# tsn Recombination hotspot-binding protein, Neurospora crassa

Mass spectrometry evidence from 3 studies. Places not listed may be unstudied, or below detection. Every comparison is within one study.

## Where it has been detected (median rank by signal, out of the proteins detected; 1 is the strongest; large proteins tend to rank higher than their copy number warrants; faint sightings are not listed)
- cultured cells: rank 1300 of 3200 (2 studies, 1100 to 1400)
- conidia: rank 1300 of 3600 (1 study)
- mycelium: rank 2400 of 3600 (1 study)